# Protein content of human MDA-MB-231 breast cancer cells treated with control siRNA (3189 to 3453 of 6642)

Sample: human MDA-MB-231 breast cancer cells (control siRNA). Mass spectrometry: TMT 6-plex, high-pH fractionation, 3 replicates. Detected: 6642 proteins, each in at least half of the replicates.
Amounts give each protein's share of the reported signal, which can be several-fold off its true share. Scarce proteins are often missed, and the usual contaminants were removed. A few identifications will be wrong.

ITGB5, Integrin beta-5 [P18084] [51 ppm]
VCPIP1, Deubiquitinating protein VCPIP1 [Q96JH7] [51 ppm]
DPF2, Zinc finger protein ubi-d4 [J3KMZ8] [51 ppm]
PRPSAP2, Phosphoribosyl pyrophosphate synthase-associated protein 2 [O60256] [51 ppm]
TMEM192, Transmembrane protein 192 [Q8IY95] [51 ppm]
PTPRA, Receptor-type tyrosine-protein phosphatase alpha [P18433] [50 ppm]
ARHGAP45, Rho GTPase-activating protein 45 [Q92619] [50 ppm]
POLA2, DNA polymerase alpha subunit B [Q14181] [50 ppm]
PAXBP1, PAX3- and PAX7-binding protein 1 [Q9Y5B6] [50 ppm]
PDE4DIP, Myomegalin [Q5VU43] [50 ppm]
WBP2, WW domain-binding protein 2 [Q969T9] [50 ppm]
EIF2AK4, eIF-2-alpha kinase GCN2 [Q9P2K8] [50 ppm]
LSM7, U6 snRNA-associated Sm-like protein LSm7 [Q9UK45] [50 ppm]
MYADM, Myeloid-associated differentiation marker [Q96S97] [50 ppm]
GUSB, Beta-glucuronidase [P08236] [50 ppm]
ARHGEF18, Rho guanine nucleotide exchange factor 18 [Q6ZSZ5] [50 ppm]
EMC8, ER membrane protein complex subunit 8 [O43402] [50 ppm]
COG1, Conserved oligomeric Golgi complex subunit 1 [Q8WTW3] [50 ppm]
DNAJC15, DnaJ homolog subfamily C member 15 [Q9Y5T4] [50 ppm]
NOA1, Nitric oxide-associated protein 1 [Q8NC60] [50 ppm]
ARHGEF28, Rho guanine nucleotide exchange factor 28 [Q8N1W1] [50 ppm]
PREB, Guanine nucleotide-exchange factor SEC12 [Q9HCU5] [50 ppm]
NOP53, Ribosome biogenesis protein NOP53 [Q9NZM5] [50 ppm]
GSDMD, Gasdermin domain containing 1, isoform CRA_d [G3V1A6] [50 ppm]
TIMMDC1, Complex I assembly factor TIMMDC1, mitochondrial [Q9NPL8] [50 ppm]
ATM, Serine-protein kinase ATM [Q13315] [50 ppm]
CCDC51, Mitochondrial potassium channel [Q96ER9] [50 ppm]
PPM1B, Protein phosphatase 1B [O75688] [50 ppm]
SPTBN2, Spectrin beta chain, non-erythrocytic 2 [O15020] [50 ppm]
MRPS28, Small ribosomal subunit protein bS1m [Q9Y2Q9] [50 ppm]
NUDT4, Diphosphoinositol polyphosphate phosphohydrolase 2 [Q9NZJ9] [50 ppm]
RAD23A, UV excision repair protein RAD23 homolog A [P54725] [50 ppm]
ATP6V1G1, V-type proton ATPase subunit G 1 [O75348] [50 ppm]
SF3B4, Splicing factor 3B subunit 4 [Q15427] [50 ppm]
PDCD2L, Programmed cell death protein 2-like [Q9BRP1] [50 ppm]
INTS1, Integrator complex subunit 1 [Q8N201] [50 ppm]
CYP20A1, Cytochrome P450 20A1 [E9PHG5] [50 ppm]
ROR1, Inactive tyrosine-protein kinase transmembrane receptor ROR1 [Q01973] [50 ppm]
S100A16, Protein S100-A16 [Q96FQ6] [50 ppm]
SAP30BP, SAP30-binding protein [J3QQJ0] [50 ppm]
AKAP8L, A-kinase anchor protein 8-like [Q9ULX6] [50 ppm]
ALG1, Chitobiosyldiphosphodolichol beta-mannosyltransferase [Q9BT22] [50 ppm]
UBXN6, UBX domain-containing protein 6 [Q9BZV1] [50 ppm]
EXT2, Exostosin-2 [Q93063] [50 ppm]
MIPEP, Mitochondrial intermediate peptidase [Q99797] [50 ppm]
DNAJC5, DnaJ homolog subfamily C member 5 [Q9H3Z4] [49 ppm]
ZMYM4, Zinc finger MYM-type protein 4 [Q5VZL5] [49 ppm]
COA3, Cytochrome c oxidase assembly factor 3 homolog, mitochondrial [Q9Y2R0] [49 ppm]
MCAT, Malonyl-CoA-acyl carrier protein transacylase, mitochondrial [Q8IVS2] [49 ppm]
KIF22, Kinesin-like protein KIF22 [Q14807] [49 ppm]
SLX9, Ribosome biogenesis protein SLX9 homolog [Q9NSI2] [49 ppm]
TRAPPC4, Trafficking protein particle complex subunit 4 [Q9Y296] [49 ppm]
ARFIP2, Arfaptin-2 [A0A087X1E4] [49 ppm]
MGST3, Microsomal glutathione S-transferase 3 [Q5VV89] [49 ppm]
TMED5, Transmembrane emp24 domain-containing protein 5 [Q9Y3A6] [49 ppm]
VPS11, Vacuolar protein sorting 11 (Yeast), isoform CRA_a [A0A087WXL6] [49 ppm]
USP11, Ubiquitin carboxyl-terminal hydrolase 11 [P51784] [49 ppm]
NIPSNAP2, Protein NipSnap homolog 2 [O75323] [49 ppm]
MRPL46, Large ribosomal subunit protein mL46 [Q9H2W6] [49 ppm]
YRDC, Threonylcarbamoyl-AMP synthase [Q86U90] [49 ppm]
BTF3L4, Transcription factor BTF3 homolog 4 [Q96K17] [49 ppm]
PHLDA1, Pleckstrin homology-like domain family A member 1 [Q8WV24] [49 ppm]
ORC5, Origin recognition complex subunit 5 [O43913] [49 ppm]
RBM5, RNA-binding protein 5 [P52756] [49 ppm]
USP4, Ubiquitin carboxyl-terminal hydrolase 4 [Q13107] [49 ppm]
SHOC2, Leucine-rich repeat protein SHOC-2 [Q9UQ13] [49 ppm]
INTS7, Integrator complex subunit 7 [Q9NVH2] [49 ppm]
NUDT3, Diphosphoinositol polyphosphate phosphohydrolase 1 [O95989] [49 ppm]
IRS1, Insulin receptor substrate 1 [P35568] [49 ppm]
ZC3HC1, Zinc finger C3HC-type protein 1 [Q86WB0] [49 ppm]
TST, Thiosulfate sulfurtransferase [Q16762] [49 ppm]
ARHGAP35, Rho GTPase-activating protein 35 [Q9NRY4] [49 ppm]
REPS1, RalBP1-associated Eps domain-containing protein 1 [Q96D71] [49 ppm]
MRPS26, Small ribosomal subunit protein mS26 [Q9BYN8] [48 ppm]
IRF2BPL, Probable E3 ubiquitin-protein ligase IRF2BPL [Q9H1B7] [48 ppm]
CHMP7, Charged multivesicular body protein 7 [Q8WUX9] [48 ppm]
CBFB, Core-binding factor subunit beta [Q13951] [48 ppm]
DOCK4, Dedicator of cytokinesis protein 4 [H0Y599] [48 ppm]
PTPN14, Tyrosine-protein phosphatase non-receptor type 14 [Q15678] [48 ppm]
CWC15, Spliceosome-associated protein CWC15 homolog [Q9P013] [48 ppm]
UBE2E2, Ubiquitin-conjugating enzyme E2 E2 [Q96LR5] [48 ppm]
KMT2A, Histone-lysine N-methyltransferase 2A [Q03164] [48 ppm]
SCAF8, SR-related and CTD-associated factor 8 [Q9UPN6] [48 ppm]
ZNFX1, NFX1-type zinc finger-containing protein 1 [Q9P2E3] [48 ppm]
DOHH, Deoxyhypusine hydroxylase [Q9BU89] [48 ppm]
RBM26, RNA-binding protein 26 [Q5T8P6] [48 ppm]
SETD7, Histone-lysine N-methyltransferase SETD7 [Q8WTS6] [48 ppm]
MNAT1, CDK-activating kinase assembly factor MAT1 [P51948] [48 ppm]
ALKBH5, RNA demethylase ALKBH5 [Q6P6C2] [48 ppm]
GINS3, DNA replication complex GINS protein PSF3 [Q9BRX5] [48 ppm]
RNF14, E3 ubiquitin-protein ligase RNF14 [Q9UBS8] [48 ppm]
TSEN34, tRNA-splicing endonuclease subunit Sen34 [Q9BSV6] [48 ppm]
PANK4, 4'-phosphopantetheine phosphatase [Q9NVE7] [48 ppm]
DAPK3, Death-associated protein kinase 3 [O43293] [48 ppm]
MYD88, Myeloid differentiation primary response protein MyD88 [H0Y4G9] [48 ppm]
EP400, E1A-binding protein p400 [Q96L91] [48 ppm]
CHMP2A, Charged multivesicular body protein 2a [O43633] [48 ppm]
COG8, Conserved oligomeric Golgi complex subunit 8 [Q96MW5] [48 ppm]
CCNT1, Cyclin-T1 [O60563] [48 ppm]
CARMIL1, F-actin-uncapping protein LRRC16A [Q5VZK9] [48 ppm]
POLR1F, DNA-directed RNA polymerase I subunit RPA43 [Q3B726] [48 ppm]
ARID4B, AT-rich interactive domain-containing protein 4B [Q4LE39] [47 ppm]
MRPL55, Large ribosomal subunit protein mL55 [Q7Z7F7] [47 ppm]
BAZ2A, Bromodomain adjacent to zinc finger domain protein 2A [Q9UIF9] [47 ppm]
CDK16, Cyclin-dependent kinase 16 [Q00536] [47 ppm]
UIMC1, BRCA1-A complex subunit RAP80 [Q96RL1] [47 ppm]
BABAM1, BRISC and BRCA1-A complex member 1 [Q9NWV8] [47 ppm]
ENY2, Transcription and mRNA export factor ENY2 [Q9NPA8] [47 ppm]
CDC42BPB, Serine/threonine-protein kinase MRCK beta [Q9Y5S2] [47 ppm]
STK39, STE20/SPS1-related proline-alanine-rich protein kinase [Q9UEW8] [47 ppm]
VPS36, Vacuolar protein-sorting-associated protein 36 [Q86VN1] [47 ppm]
SENP3, Sentrin-specific protease 3 [Q9H4L4] [47 ppm]
EML2, Echinoderm microtubule-associated protein-like 2 [O95834] [47 ppm]
AARSD1, Alanyl-tRNA editing protein Aarsd1 [Q9BTE6] [47 ppm]
SFSWAP, Splicing factor, suppressor of white-apricot homolog [Q12872] [47 ppm]
TRAF1, TNF receptor-associated factor 1 [Q13077] [47 ppm]
HSF1, Heat shock factor protein 1 [Q00613] [47 ppm]
OSBPL10, Oxysterol-binding protein-related protein 10 [Q9BXB5] [47 ppm]
GAK, Cyclin-G-associated kinase [O14976] [47 ppm]
CENPV, Centromere protein V [Q7Z7K6] [47 ppm]
MRPL14, Large ribosomal subunit protein uL14m [Q6P1L8] [47 ppm]
TLE3, Transducin-like enhancer protein 3 [H0YL70] [47 ppm]
LRRC57, Leucine-rich repeat-containing protein 57 [Q8N9N7] [47 ppm]
WARS2, Tryptophan--tRNA ligase, mitochondrial [Q9UGM6] [47 ppm]
MON2, Protein MON2 homolog [Q7Z3U7] [47 ppm]
VPS25, Vacuolar protein-sorting-associated protein 25 [Q9BRG1] [47 ppm]
CHAF1B, Chromatin assembly factor 1 subunit B [Q13112] [47 ppm]
GPAA1, GPI-anchor transamidase component GPAA1 [O43292] [47 ppm]
ADD3, Gamma-adducin [Q9UEY8] [47 ppm]
MYO5A, Unconventional myosin-Va [Q9Y4I1] [47 ppm]
MICAL1, [F-actin]-monooxygenase MICAL1 [Q8TDZ2] [47 ppm]
KIF20B, Kinesin-like protein KIF20B [Q96Q89] [47 ppm]
MFN2, Mitofusin-2 [O95140] [47 ppm]
ARHGAP10, Rho GTPase-activating protein 10 [A1A4S6] [46 ppm]
ACAD8, Isobutyryl-CoA dehydrogenase, mitochondrial [Q9UKU7] [46 ppm]
SBNO1, Protein strawberry notch homolog 1 [A3KN83] [46 ppm]
SRC, Proto-oncogene tyrosine-protein kinase Src [P12931] [46 ppm]
NUMB, Protein numb homolog [P49757] [46 ppm]
PTTG1IP, Pituitary tumor-transforming gene 1 protein-interacting protein [P53801] [46 ppm]
PTRH2, Peptidyl-tRNA hydrolase 2, mitochondrial [J3KQ48] [46 ppm]
FHL2, Four and a half LIM domains protein 2 [J3KNW4] [46 ppm]
GYG1, Glycogenin-1 [P46976] [46 ppm]
DBT, Lipoamide acyltransferase component of branched-chain alpha-keto acid dehydrogenase complex, mitochondrial [P11182] [46 ppm]
LAMTOR1, Ragulator complex protein LAMTOR1 [Q6IAA8] [46 ppm]
FAHD1, Oxaloacetate tautomerase FAHD1, mitochondrial [Q6P587] [46 ppm]
DHX33, ATP-dependent RNA helicase DHX33 [Q9H6R0] [46 ppm]
STRIP1, Striatin-interacting protein 1 [Q5VSL9] [46 ppm]
QTRT2, Queuine tRNA-ribosyltransferase accessory subunit 2 [Q9H974] [46 ppm]
COA7, Cytochrome c oxidase assembly factor 7 [Q96BR5] [46 ppm]
TMEM87A, Transmembrane protein 87A [Q8NBN3] [46 ppm]
GTF2B, Transcription initiation factor IIB [Q00403] [46 ppm]
CREB1, Cyclic AMP-responsive element-binding protein 1 [P16220] [46 ppm]
ITSN2, Intersectin-2 [Q9NZM3] [46 ppm]
CPNE8, Copine-8 [Q86YQ8] [46 ppm]
MRPL16, Large ribosomal subunit protein uL16m [Q9NX20] [46 ppm]
PRKRIP1, PRKR-interacting protein 1 [Q9H875] [46 ppm]
TGFBI, Transforming growth factor-beta-induced protein ig-h3 [Q15582] [46 ppm]
CHD2, Chromodomain-helicase-DNA-binding protein 2 [O14647] [46 ppm]
CD276, CD276 antigen [Q5ZPR3] [46 ppm]
MAK16, Protein MAK16 homolog [Q9BXY0] [46 ppm]
POFUT2, GDP-fucose protein O-fucosyltransferase 2 [Q9Y2G5] [46 ppm]
TJAP1, Tight junction-associated protein 1 [Q5JTD0] [46 ppm]
WDR26, WD repeat-containing protein 26 [Q9H7D7] [46 ppm]
RNF123, E3 ubiquitin-protein ligase RNF123 [Q5XPI4] [46 ppm]
RAF1, RAF proto-oncogene serine/threonine-protein kinase [P04049] [46 ppm]
NFU1, NFU1 iron-sulfur cluster scaffold homolog, mitochondrial [Q9UMS0] [46 ppm]
MTO1, 5-taurinomethyluridine-[tRNA] synthase subunit MTO1, mitochondrial [Q9Y2Z2] [45 ppm]
CWC27, Spliceosome-associated protein CWC27 homolog [Q6UX04] [45 ppm]
DHX37, Probable ATP-dependent RNA helicase DHX37 [Q8IY37] [45 ppm]
COL13A1, Collagen alpha-1(XIII) chain [Q5TAT6] [45 ppm]
BMP2K, BMP-2-inducible protein kinase [Q9NSY1] [45 ppm]
GGH, Gamma-glutamyl hydrolase [Q92820] [45 ppm]
CACTIN, Splicing factor Cactin [Q8WUQ7] [45 ppm]
WDR70, WD repeat-containing protein 70 [Q9NW82] [45 ppm]
CCDC137, Coiled-coil domain-containing protein 137 [Q6PK04] [45 ppm]
TNIP1, TNFAIP3-interacting protein 1 [Q15025] [45 ppm]
PTP4A2, Protein tyrosine phosphatase type IVA 2 [Q12974] [45 ppm]
SMYD2, N-lysine methyltransferase SMYD2 [Q9NRG4] [45 ppm]
TACO1, Translational activator of cytochrome c oxidase 1 [Q9BSH4] [45 ppm]
FASTKD5, FAST kinase domain-containing protein 5, mitochondrial [Q7L8L6] [45 ppm]
MRPL13, Large ribosomal subunit protein uL13m [Q9BYD1] [45 ppm]
PPP2R5E, Serine/threonine-protein phosphatase 2A 56 kDa regulatory subunit epsilon isoform [Q16537] [45 ppm]
CLCN3, H(+)/Cl(-) exchange transporter 3 [P51790] [45 ppm]
WASH2P, WAS protein family homolog 2 [Q6VEQ5] [45 ppm]
CCDC43, CCDC43 protein [Q86WV7] [45 ppm]
WDR37, WD repeat-containing protein 37 [Q9Y2I8] [45 ppm]
NFYC, Nuclear transcription factor Y subunit gamma [Q13952] [45 ppm]
SCLY, Selenocysteine lyase [Q96I15] [45 ppm]
TRIM26, Tripartite motif-containing protein 26 [Q12899] [45 ppm]
PCIF1, mRNA (2'-O-methyladenosine-N(6)-)-methyltransferase [Q9H4Z3] [45 ppm]
ERI3, ERI1 exoribonuclease 3 [O43414] [45 ppm]
TIMM8A, Mitochondrial import inner membrane translocase subunit Tim8 A [O60220] [45 ppm]
MELK, Maternal embryonic leucine zipper kinase [Q14680] [45 ppm]
ABCC4, ATP-binding cassette sub-family C member 4 [O15439] [45 ppm]
SPAG7, Sperm-associated antigen 7 [O75391] [45 ppm]
STX8, Syntaxin-8 [Q9UNK0] [45 ppm]
NME1, Nucleoside diphosphate kinase A [P15531] [45 ppm]
GABPA, GA-binding protein alpha chain [Q06546] [45 ppm]
PPP4C, Serine/threonine-protein phosphatase 4 catalytic subunit [P60510] [45 ppm]
TMEM97, Sigma intracellular receptor 2 [Q5BJF2] [45 ppm]
GIT1, ARF GTPase-activating protein GIT1 [Q9Y2X7] [45 ppm]
PALS1, Protein PALS1 [Q8N3R9] [45 ppm]
GRK2, Beta-adrenergic receptor kinase 1 [P25098] [45 ppm]
DCPS, m7GpppX diphosphatase [Q96C86] [45 ppm]
GLCE, D-glucuronyl C5-epimerase [O94923] [45 ppm]
ABT1, Activator of basal transcription 1 [Q9ULW3] [45 ppm]
PDPK1, 3-phosphoinositide-dependent protein kinase 1 [O15530] [45 ppm]
ANKZF1, tRNA endonuclease ANKZF1 [Q9H8Y5] [44 ppm]
SMC5, Structural maintenance of chromosomes protein 5 [Q8IY18] [44 ppm]
PCYT2, Ethanolamine-phosphate cytidylyltransferase [Q99447] [44 ppm]
EMC3, ER membrane protein complex subunit 3 [Q9P0I2] [44 ppm]
HS2ST1, Heparan sulfate 2-O-sulfotransferase 1 [Q7LGA3] [44 ppm]
FUNDC2, FUN14 domain-containing protein 2 [Q9BWH2] [44 ppm]
PYM1, Partner of Y14 and mago [Q9BRP8] [44 ppm]
WWC3, Protein WWC3 [Q9ULE0] [44 ppm]
QRSL1, Glutamyl-tRNA(Gln) amidotransferase subunit A, mitochondrial [Q9H0R6] [44 ppm]
PHGDH, D-3-phosphoglycerate dehydrogenase [O43175] [44 ppm]
JMJD6, Bifunctional arginine demethylase and lysyl-hydroxylase JMJD6 [Q6NYC1] [44 ppm]
MTHFD2, Bifunctional methylenetetrahydrofolate dehydrogenase/cyclohydrolase, mitochondrial [P13995] [44 ppm]
C2CD2L, Phospholipid transfer protein C2CD2L [O14523] [44 ppm]
CENPE, Centromere-associated protein E [Q02224] [44 ppm]
CENPB, Major centromere autoantigen B [P07199] [44 ppm]
USP8, Ubiquitin carboxyl-terminal hydrolase 8 [P40818] [44 ppm]
XPNPEP3, Xaa-Pro aminopeptidase 3 [Q9NQH7] [44 ppm]
NDUFS7, NADH dehydrogenase [ubiquinone] iron-sulfur protein 7, mitochondrial [O75251] [44 ppm]
EZH2, Histone-lysine N-methyltransferase EZH2 [Q15910] [44 ppm]
UQCC2, Ubiquinol-cytochrome c reductase complex assembly factor 2 [Q9BRT2] [44 ppm]
FAM114A2, Protein FAM114A2 [Q9NRY5] [44 ppm]
SLC38A1, Sodium-coupled neutral amino acid transporter 1 [F8VX04] [44 ppm]
PHPT1, 14 kDa phosphohistidine phosphatase [Q9NRX4] [44 ppm]
TOMM7, Mitochondrial import receptor subunit TOM7 homolog [Q9P0U1] [44 ppm]
THADA, tRNA (32-2'-O)-methyltransferase regulator THADA [Q6YHU6] [44 ppm]
PLAUR, Urokinase plasminogen activator surface receptor [Q03405] [44 ppm]
SNAP29, Synaptosomal-associated protein 29 [O95721] [44 ppm]
PGP, Glycerol-3-phosphate phosphatase [A6NDG6] [44 ppm]
GUK1, Guanylate kinase [B1ANG9] [44 ppm]
TGFB2, Transforming growth factor beta-2 proprotein [P61812] [44 ppm]
SDSL, Serine dehydratase-like [Q96GA7] [44 ppm]
CDK5RAP1, Mitochondrial tRNA methylthiotransferase CDK5RAP1 [Q96SZ6] [44 ppm]
STAMBP, STAM-binding protein [O95630] [44 ppm]
RIOX1, Ribosomal oxygenase 1 [Q9H6W3] [44 ppm]
EIF4E2, Eukaryotic translation initiation factor 4E type 2 [O60573] [44 ppm]
HAUS7, HAUS augmin-like complex subunit 7 [Q99871] [44 ppm]
TOR1A, Torsin-1A [O14656] [44 ppm]
UPF3B, Regulator of nonsense transcripts 3B [Q9BZI7] [44 ppm]
CDK13, Cyclin-dependent kinase 13 [Q14004] [44 ppm]
TBC1D24, TBC1 domain family member 24 [Q9ULP9] [44 ppm]
CNOT4, CCR4-NOT transcription complex subunit 4 [O95628] [44 ppm]
CD82, CD82 antigen [P27701] [43 ppm]
SNX17, Sorting nexin-17 [Q15036] [43 ppm]
DOCK1, Dedicator of cytokinesis protein 1 [A0A096LNH6] [43 ppm]
ITGB4, Integrin beta-4 [P16144] [43 ppm]
CEP131, Centrosomal protein of 131 kDa [Q9UPN4] [43 ppm]
LCN2, Neutrophil gelatinase-associated lipocalin [X6R8F3] [43 ppm]
TOR1B, Torsin-1B [O14657] [43 ppm]
LLPH, Protein LLP homolog [Q9BRT6] [43 ppm]
IDH3G, Isocitrate dehydrogenase [NAD] subunit gamma, mitochondrial [P51553] [43 ppm]
SLC30A1, Proton-coupled zinc antiporter SLC30A1 [Q9Y6M5] [43 ppm]
TTC19, Tetratricopeptide repeat protein 19, mitochondrial [Q6DKK2] [43 ppm]
CASKIN2, Caskin-2 [Q8WXE0] [43 ppm]
TOM1, Target of Myb1 membrane trafficking protein [O60784] [43 ppm]
ARMT1, Damage-control phosphatase ARMT1 [Q9H993] [43 ppm]
DCTPP1, dCTP pyrophosphatase 1 [Q9H773] [43 ppm]
CFAP36, Cilia- and flagella-associated protein 36 [Q96G28] [43 ppm]
MRPS10, Small ribosomal subunit protein uS10m [P82664] [43 ppm]